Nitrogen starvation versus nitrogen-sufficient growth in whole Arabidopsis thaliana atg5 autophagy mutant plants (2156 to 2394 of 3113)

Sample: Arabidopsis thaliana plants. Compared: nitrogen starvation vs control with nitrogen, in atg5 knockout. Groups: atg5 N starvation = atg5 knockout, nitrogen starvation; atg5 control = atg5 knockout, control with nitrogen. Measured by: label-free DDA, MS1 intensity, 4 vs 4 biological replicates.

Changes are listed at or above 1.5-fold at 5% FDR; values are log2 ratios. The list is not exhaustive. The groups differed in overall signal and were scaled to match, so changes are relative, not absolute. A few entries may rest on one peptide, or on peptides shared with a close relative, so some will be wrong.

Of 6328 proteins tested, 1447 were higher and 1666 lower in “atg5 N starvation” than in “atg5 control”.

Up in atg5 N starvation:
Serine carboxypeptidase-like 20 (SCPL20): +0.8, 4/4 agree; Uncharacterized protein At3g52920 (At3g52920): +0.8, 4/4 agree; LRR receptor-like serine/threonine-protein kinase IOS1 (IOS1): +0.8, 4/4 agree; Chaperone protein ClpD, chloroplastic (CLPD): +0.8, 4/4 agree; Cysteine/Histidine-rich C1 domain family protein (At1g61710): +0.8, 4/4 agree; Selenoprotein F (At1g05720): +0.8, 4/4 agree; Pseudouridine-5'-phosphate glycosidase (PUMY): +0.8, 4/4 agree; cytochrome P450, family 87, subfamily A, polypeptide 7 (At1g64930): +0.8, 4/4 agree; Villin-3 (VLN3): +0.8, 4/4 agree; DnaJ protein P58IPK homolog (P58IPK): +0.8, 4/4 agree; Catalase-3 (CAT3): +0.8, 4/4 agree; Dehydrin ERD10 (ERD10): +0.8, 4/4 agree.
14-3-3-like protein G-BOX factor 14 lambda (GRF6): +0.8, 4/4 agree; Ubiquitin-conjugating enzyme E2 5 (UBC5): +0.8, 4/4 agree; Filament-like plant protein 6 (FPP6): +0.8, 4/4 agree; Desiccation-related protein At2g46140 (At2g46140): +0.8, 4/4 agree; Uridine/cytidine kinase UKL1, chloroplastic (UKL2): +0.8, 4/4 agree; Heat shock 70 kDa protein 2 (HSP70-2): +0.8, 4/4 agree; S-adenosyl-L-methionine-dependent methyltransferases superfamily protein (At3g60910): +0.8, 4/4 agree; Serine/threonine protein phosphatase 2A 55 kDa regulatory subunit B alpha isoform (PP2AB1): +0.8, 4/4 agree; mitochondrial ribosomal protein L11 (AT4G35490.2): +0.8, 4/4 agree; ZUOTIN-RELATED FACTOR 1a, gonidialess A/Zuotin related factor A1 (AT3G11450.1): +0.8, 4/4 agree; AT5G50530.1: +0.8, 4/4 agree; DIOXYGENASE FOR AUXIN OXIDATION 1 (AT1G14130.1): +0.8, 4/4 agree.
ABC transporter B family member 6 (ABCB6): +0.8, 4/4 agree; Nudix hydrolase 19, chloroplastic (NUDT19): +0.8, 4/4 agree; Probable phospholipid hydroperoxide glutathione peroxidase 6, mitochondrial (GPX6): +0.8, 4/4 agree; Serine hydroxymethyltransferase 4 (SHM4): +0.8, 4/4 agree; Putative 4-hydroxy-4-methyl-2-oxoglutarate aldolase 2 (At5g16450): +0.8, 4/4 agree; COP1-interactive protein 1 (CIP1): +0.8, 4/4 agree; Prefoldin subunit 5 (PFD5): +0.8, 4/4 agree; Peroxidase 59 (PER59): +0.8, 4/4 agree; Probable plastid-lipid-associated protein 9, chloroplastic (PAP9): +0.8, 4/4 agree; Uncharacterized protein At2g42320 (At2g42320): +0.8, 4/4 agree; Alpha-hydroxynitrile lyase (HNL): +0.8, 4/4 agree; BSD domain-containing protein (At1g03350): +0.8, 4/4 agree.
L-ascorbate peroxidase 1, cytosolic (APX1): +0.8, 4/4 agree; DJ-1 protein homolog E (DJ1E): +0.8, 4/4 agree; Inactive GDSL esterase/lipase-like protein 23 (GLL23): +0.8, 4/4 agree; Beta carbonic anhydrase 5, chloroplastic (BCA5): +0.8, 4/4 agree; Mitochondrial fission 1 protein A (FIS1A): +0.8, 4/4 agree; Electron transfer flavoprotein subunit beta, mitochondrial (ETFB): +0.8, 4/4 agree; Cell division control protein 48 homolog A (CDC48A): +0.8, 4/4 agree; ATP-citrate synthase alpha chain protein 1 (ACLA-1): +0.8, 4/4 agree; Probable pinoresinol-lariciresinol reductase 3 (PLR3): +0.8, 4/4 agree; Cytosolic endo-beta-N-acetylglucosaminidase 2 (ENGASE2): +0.8, 4/4 agree; Uncharacterized protein At4g13200, chloroplastic (At4g13200): +0.8, 4/4 agree; Xanthine dehydrogenase 1 (XDH1): +0.8, 4/4 agree.
Ypt/Rab-GAP domain of gyp1p superfamily protein (At4g13730): +0.8, 4/4 agree; Mechanosensitive ion channel protein 9 (MSL9): +0.8, 4/4 agree; Abscisic acid receptor PYL1 (PYL1): +0.8, 4/4 agree; RAN GTPase-activating protein 1 (RANGAP1): +0.8, 4/4 agree; Flavone 3'-O-methyltransferase 1 (OMT1): +0.8, 4/4 agree; Aldehyde dehydrogenase family 3 member H1 (ALDH3H1): +0.8, 4/4 agree; Acetylornithine deacetylase (At4g17830): +0.8, 4/4 agree; glucan endo-1,3-beta-D-glucosidase (At5g15870): +0.8, 4/4 agree; PTI1-like tyrosine-protein kinase At3g15890 (At3g15890): +0.8, 4/4 agree; AT5G40510.2: +0.8, 4/4 agree; SEC1 family transport protein SLY1 (SLY1): +0.8, 4/4 agree; Coronatine-insensitive protein 1 (COI1): +0.8, 4/4 agree.
Serine/threonine-protein phosphatase PP-X isozyme 1 (PPX1): +0.8, 4/4 agree; Transmembrane 9 superfamily member 11 (TMN11): +0.8, 4/4 agree; 14-3-3-like protein GF14 phi (GRF4): +0.8, 4/4 agree; Alcohol dehydrogenase-like 7 (At5g42250): +0.8, 4/4 agree; Glycerophosphodiester phosphodiesterase GDPDL3 (GDPDL3): +0.8, 4/4 agree; Probable calcium-binding protein CML14 (CML14): +0.8, 4/4 agree; Isoflavone reductase homolog P3 (At1g75280): +0.8, 4/4 agree; Catalase-1 (CAT1): +0.8, 4/4 agree; 2-(3-amino-3-carboxypropyl)histidine synthase subunit 2 (At3g59630): +0.8, 4/4 agree; Xanthoxin dehydrogenase (ABA2): +0.8, 4/4 agree; Uncharacterized protein AT4g11860 (At4g11860): +0.8, 4/4 agree; 2-oxoglutarate (2OG) and Fe(II)-dependent oxygenase superfamily protein (At5g48020): +0.8, 4/4 agree.
Peroxisomal nicotinamide adenine dinucleotide carrier (PXN): +0.8, 4/4 agree; Glycerophosphodiester phosphodiesterase GDPDL4 (GDPDL4): +0.8, 4/4 agree; Heat shock protein 90-3 (HSP90-3): +0.7, 4/4 agree; Callose synthase (At3g14780): +0.7, 4/4 agree; Glutathione S-transferase F8, chloroplastic (GSTF8): +0.7, 4/4 agree; Glutathione S-transferase DHAR1, mitochondrial (DHAR1): +0.7, 4/4 agree; (thale cress) hypothetical protein (At1g14960): +0.7, 4/4 agree; Aldo-keto reductase family 4 member C11 (AKR4C11): +0.7, 4/4 agree; Nudix hydrolase 15, mitochondrial (NUDT15): +0.7, 4/4 agree; MLP-like protein 34 (MLP34): +0.7, 4/4 agree; AUGMIN subunit 2 (AUG2): +0.7, 4/4 agree; Diphosphomevalonate decarboxylase MVD1, peroxisomal (MVD1): +0.7, 4/4 agree.
Protein transport protein SEC13 homolog A (SEC13A): +0.7, 4/4 agree; Acireductone dioxygenase 3 (ARD3): +0.7, 4/4 agree; Ran-binding protein 1 homolog c (RANBP1C): +0.7, 4/4 agree; Protein ESSENTIAL FOR POTEXVIRUS ACCUMULATION 1 (EXA1): +0.7, 4/4 agree; Fe2OG dioxygenase domain-containing protein (At3g19010): +0.7, 4/4 agree; Rab escort protein 1 (REP): +0.7, 4/4 agree; serine/threonine protein kinase 3 (At5g08160): +0.7, 4/4 agree; Tubulin-folding cofactor A (TFCA): +0.7, 4/4 agree; Serine/threonine-protein phosphatase PP1 isozyme 1 (TOPP1): +0.7, 4/4 agree; (thale cress) hypothetical protein (At4g14930): +0.7, 4/4 agree; Alpha/beta-Hydrolases superfamily protein (At5g20060): +0.7, 4/4 agree; Mitochondrial import inner membrane translocase subunit TIM44-2 (TIM44-2): +0.7, 4/4 agree.
Nicotinate phosphoribosyltransferase 2 (NAPRT2): +0.7, 4/4 agree; Tripeptidyl-peptidase 2 (TPP2): +0.7, 4/4 agree; Ribokinase (RBSK): +0.7, 4/4 agree; Alkaline-phosphatase-like family protein (At4g29680): +0.7, 4/4 agree; Trifunctional UDP-glucose 4,6-dehydratase/UDP-4-keto-6-deoxy-D-glucose 3,5-epimerase/UDP-4-keto-L-rhamnose-reductase RHM1 (RHM1): +0.7, 4/4 agree; Sphingosine-1-phosphate lyase (DPL1): +0.7, 4/4 agree; AT3G23570.2: +0.7, 4/4 agree; Membrane steroid-binding protein 2 (MSBP2): +0.7, 4/4 agree; SNF1-related protein kinase regulatory subunit beta-2 (KINB2): +0.7, 4/4 agree; Adenylosuccinate lyase (At1g36280): +0.7, 4/4 agree; AIG2-like protein C (AIG2LC): +0.7, 4/4 agree; Coatomer subunit beta'-1 (At1g79990): +0.7, 4/4 agree.
armadillo repeat only 2 (AT5G66200.1): +0.7, 4/4 agree; Flavonol 7-O-rhamnosyltransferase (UGT89C1): +0.7, 4/4 agree; Subtilisin-like protease SBT1.7 (SBT1.7): +0.7, 4/4 agree; AT3g15090/K15M2_24 (At3g15090): +0.7, 4/4 agree; Ras-related protein RABA1f (RABA1F): +0.7, 4/4 agree; Probable pectinesterase/pectinesterase inhibitor 46 (PME46): +0.7, 4/4 agree; Histidine-containing phosphotransfer protein 3 (AHP3): +0.7, 4/4 agree; Mitogen-activated protein kinase 6 (MPK6): +0.7, 4/4 agree; Cytosolic Fe-S cluster assembly factor NBP35 (NBP35): +0.7, 4/4 agree; Adenosylhomocysteinase 1 (SAHH1): +0.7, 4/4 agree; Aldehyde dehydrogenase family 2 member C4 (ALDH2C4): +0.7, 4/4 agree; Uncharacterized protein At5g01010 (At5g01010): +0.7, 4/4 agree.

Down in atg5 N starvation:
2-oxoglutarate (2OG) and Fe(II)-dependent oxygenase superfamily protein (At1g52810): -1.2, 4/4 agree; AT3G50590.1: -1.2, 4/4 agree; Thylakoid lumenal 16.5 kDa protein, chloroplastic (At4g02530): -1.2, 4/4 agree; PHD finger protein ALFIN-LIKE 6 (AL6): -1.2, 4/4 agree; Ferrochelatase-2, chloroplastic (FC2): -1.2, 4/4 agree; Adenylate kinase 2, chloroplastic (At5g47840): -1.2, 4/4 agree; Probable NOT transcription complex subunit VIP2 (VIP2): -1.2, 4/4 agree; Receptor protein kinase TMK1 (TMK1): -1.2, 2/2 agree; Zinc finger CCCH domain-containing protein 64 (At5g56900): -1.2, 4/4 agree; 2-isopropylmalate synthase 1, chloroplastic (IPMS1): -1.1, 4/4 agree; Small ribosomal subunit protein RACK1x (RACK1C): -1.1, 4/4 agree; Zeta-carotene desaturase, chloroplastic/chromoplastic (ZDS1): -1.1, 4/4 agree; Phosphoglucomutase, chloroplastic (PGMP): -1.1, 4/4 agree; Probable acyl-activating enzyme 17, peroxisomal (AAE17): -1.1, 4/4 agree; Phosphoethanolamine N-methyltransferase 3 (NMT3): -1.1, 4/4 agree; Protein STRICTOSIDINE SYNTHASE-LIKE 10 (SSL10): -1.1, 4/4 agree; Fe(3+)-Zn(2+) purple acid phosphatase 12 (PAP12): -1.1, 4/4 agree; Uncharacterized protein (At1g33050): -1.1, 4/4 agree; SMALLER WITH VARIABLE BRANCHES (At1g56580): -1.1, 4/4 agree; Protein SUPPRESSOR OF QUENCHING 1, chloroplastic (SOQ1): -1.1, 4/4 agree; Phospho-2-dehydro-3-deoxyheptonate aldolase 1, chloroplastic (DHS1): -1.1, 4/4 agree; Putative F-box protein At3g25750 (At3g25750): -1.1, 4/4 agree; Splicing factor U2af small subunit A (U2AF35A): -1.1, 4/4 agree; Octanoyltransferase LIP2, mitochondrial (LIP2): -1.1, 4/4 agree; Protein LIGHT-DEPENDENT SHORT HYPOCOTYLS 6 (LSH6): -1.1, 4/4 agree; Expressed protein (At2g36145): -1.1, 4/4 agree; Pre-mRNA-splicing factor SPF27 homolog (MOS4): -1.1, 4/4 agree; DEAD-box ATP-dependent RNA helicase 38 (RH38): -1.1, 4/4 agree; Cell division protein FtsY homolog, chloroplastic (CPFTSY): -1.1, 4/4 agree.
unknown protein (At1g63610): -1.1, 4/4 agree; PLAT domain-containing protein 1 (PLAT1): -1.1, 4/4 agree; Transducin/WD40-2 Protien (At5g24710): -1.1, 4/4 agree; Probable ribose-5-phosphate isomerase 3, chloroplastic (RPI3): -1.1, 4/4 agree; cytochrome P450, family 72, subfamily A, polypeptide 7 (AT3G14610.1): -1.1, 4/4 agree; Leucine-rich repeat protein FLOR 1 (FLR1): -1.1, 4/4 agree; SNF1-related protein kinase regulatory subunit gamma-1-like (CBSCBS2): -1.1, 4/4 agree; At2g27140 (At2g27140): -1.1, 4/4 agree; Serine decarboxylase (SDC): -1.1, 4/4 agree; GlcCer-degrading enzyme (glucosylceramidase) 3 (AT4G10060.2): -1.1, 4/4 agree; Translocase of chloroplast 159, chloroplastic (TOC159): -1.1, 4/4 agree; Nuclear protein-like (At5g64270): -1.1, 4/4 agree; DUF1995 domain protein, putative (DUF1995) (At5g27560): -1.1, 4/4 agree; Photosystem II 10 kDa polypeptide, chloroplastic (PSBR): -1.1, 4/4 agree; Plastocyanin minor isoform, chloroplastic (PETE): -1.1, 4/4 agree; Beta-glucosidase 8 (BGLU8): -1.1, 4/4 agree; AT5G23200.1: -1.1, 4/4 agree; At3g27230 (At3g27230): -1.1, 4/4 agree; DEAD-box ATP-dependent RNA helicase 53, mitochondrial (RH53): -1.1, 4/4 agree; Protein BOLA4, chloroplastic/mitochondrial (BOLA4): -1.1, 4/4 agree; NAD(P)-binding Rossmann-fold superfamily protein (At2g02400): -1.1, 4/4 agree; Beta-D-glucan exohydrolase-like protein (At5g20950): -1.1, 4/4 agree; Phosphoglucan, water dikinase, chloroplastic (GWD3): -1.1, 4/4 agree; Large ribosomal subunit protein bL34c (RPL34): -1.1, 4/4 agree; GTP-binding protein BRASSINAZOLE INSENSITIVE PALE GREEN 2, chloroplastic (BPG2): -1.1, 4/4 agree; Signal recognition particle 9 kDa protein (SRP9): -1.1, 4/4 agree; Uncharacterized protein (At3g15351): -1.1, 4/4 agree; Myosin-5 (XI-1): -1.1, 4/4 agree; Small nuclear ribonucleoprotein SmD1b (SMD1B): -1.1, 4/4 agree.
Peptide methionine sulfoxide reductase A4, chloroplastic (MSR4): -1.1, 4/4 agree; Bifunctional aspartokinase/homoserine dehydrogenase 1, chloroplastic (AKHSDH1): -1.1, 4/4 agree; Calcyclin-binding protein (At1g30070): -1.1, 4/4 agree; 2-oxoadipate dioxygenase/decarboxylase (At1g27020): -1.1, 4/4 agree; Protein TIC 56, chloroplastic (TIC56): -1.1, 4/4 agree; Thioredoxin M1, chloroplastic (At1g03680): -1.1, 4/4 agree; Protein TONNEAU 1b (TON1B): -1.1, 4/4 agree; Chloroplast MraW-Like (At5g10910): -1.1, 3/3 agree; Probable methyltransferase PMT24 (At1g29470): -1.1, 4/4 agree; Glycine--tRNA ligase, chloroplastic/mitochondrial 2 (EDD1): -1.1, 4/4 agree; 20 kDa chaperonin, chloroplastic (CPN20): -1.1, 4/4 agree; DNA gyrase subunit B, mitochondrial (GYRBM): -1.1, 4/4 agree; Protein TIC 20-II, chloroplastic (TIC20-II): -1.1, 4/4 agree; Oxygen-evolving enhancer protein 1-1, chloroplastic (PSBO1): -1.1, 4/4 agree; AT1G29310.1: -1.1, 4/4 agree; Carboxyl-terminal-processing peptidase 3, chloroplastic (CTPA3): -1.1, 4/4 agree; Mini-chromosome maintenance complex-binding protein (ETG1): -1.1, 4/4 agree; Actin-depolymerizing factor 6 (ADF6): -1.1, 4/4 agree; Probable carboxylesterase 4, mitochondrial (CXE4): -1.1, 4/4 agree; Tetratricopeptide repeat protein SKI3 (SKI3): -1.1, 4/4 agree; Protein ABCI7, chloroplastic (ABCI7): -1.1, 4/4 agree; Germin-like protein subfamily 1 member 11 (At5g38940): -1.1, 4/4 agree; Acyl carrier protein 4, chloroplastic (ACP4): -1.1, 4/4 agree; Histone deacetylase HDT3 (HDT3): -1.1, 4/4 agree; Peroxidase 71 (PER71): -1.1, 4/4 agree; Casein kinase 1-like protein 3 (CKL3): -1.1, 4/4 agree; Multiple organellar RNA editing factor 8, chloroplastic/mitochondrial (MORF8): -1.1, 4/4 agree; Phragmoplastin DRP1C (DRP1C): -1.1, 4/4 agree; small nuclear ribonucleoprotein associated protein B (At4g20440): -1.1, 4/4 agree.
SWI/SNF complex component SNF12 homolog (At5g14170): -1.1, 4/4 agree; Uncharacterized protein At5g23680 (At5g23680): -1.1, 4/4 agree; Probable alpha,alpha-trehalose-phosphate synthase [UDP-forming] 9 (TPS9): -1.1, 4/4 agree; Protein EMBRYO DEFECTIVE 514 (EMB514): -1.1, 4/4 agree; Elongation factor P (EF-P) family protein (At4g26310): -1.1, 4/4 agree; Methionine aminopeptidase 1A (MAP1A): -1.1, 4/4 agree; Anaphase-promoting complex subunit 7 (APC7): -1.1, 4/4 agree; Nucleoside hydrolase 3 (NSH3): -1.1, 4/4 agree; Plant intracellular Ras-group-related LRR protein 4 (PIRL4): -1.1, 4/4 agree; Glucose-6-phosphate 1-dehydrogenase 1, chloroplastic (G6PD1): -1.1, 4/4 agree; Small ribosomal subunit protein uS19u (RPS15A): -1.1, 4/4 agree; DNA replication licensing factor MCM3 (MCM3): -1.1, 2/2 agree; Hydroxyproline O-galactosyltransferase GALT3 (GALT3): -1.0, 4/4 agree; unknown protein. (At2g21385): -1.0, 4/4 agree; Septum site-determining protein minD homolog, chloroplastic (MIND1): -1.0, 4/4 agree; Glutamyl-tRNA(Gln) amidotransferase subunit B, chloroplastic/mitochondrial (GATB): -1.0, 4/4 agree; Germin-like protein subfamily 1 member 18 (GLP2A): -1.0, 4/4 agree; BOS complex subunit TMEM147 (At1g47640): -1.0, 4/4 agree; Probable starch synthase 4, chloroplastic/amyloplastic (SS4): -1.0, 4/4 agree; Putative ion channel POLLUX-like 1 (At5g02940): -1.0, 4/4 agree; Alanine--tRNA ligase, chloroplastic/mitochondrial (EMB86): -1.0, 4/4 agree; Probable pterin-4-alpha-carbinolamine dehydratase, chloroplastic (ATP1): -1.0, 4/4 agree; ATP-dependent zinc metalloprotease FTSH 3, mitochondrial (FTSH3): -1.0, 4/4 agree; Probable ribosome-binding factor A, chloroplastic (At4g34730): -1.0, 4/4 agree; Probable carboxylesterase 7 (CXE7): -1.0, 4/4 agree; Quinoprotein amine dehydrogenase, beta chain-like RIC1-like guanyl-nucleotide exchange factor (At5g28350): -1.0, 3/3 agree; Transketolase-1, chloroplastic (TKL-1): -1.0, 4/4 agree; DEAD-box ATP-dependent RNA helicase 11 (RH11): -1.0, 4/4 agree; Phenylalanine--tRNA ligase, chloroplastic/mitochondrial (At3g58140): -1.0, 4/4 agree.
Chlorophyll a-b binding protein 2.1, chloroplastic (LHCB2.1): -1.0, 4/4 agree; EMBRYO DEFECTIVE 2785 (At2g31060): -1.0, 4/4 agree; Wound-induced basic protein (At3g07230): -1.0, 4/4 agree.